## Sus scrofa TRAF6, TNF receptor-associated factor 6

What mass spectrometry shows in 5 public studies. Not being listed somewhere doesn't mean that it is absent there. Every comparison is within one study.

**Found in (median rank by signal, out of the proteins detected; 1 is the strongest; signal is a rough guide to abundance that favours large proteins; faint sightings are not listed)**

* skeletal muscle	#2100 of 3000 (1 study)
* left ventricle	#2900 of 5000 (1 study)
* pancreas	#3700 of 6900 (1 study)
* right ventricle	#3200 of 5000 (1 study)
* left atrium	#3300 of 5200 (1 study)
* longissimus dorsi muscle	#3300 of 5100 (1 study)
* right atrium	#3400 of 5200 (1 study)
* pancreatic ductal organoids	#5100 of 8300 (1 study)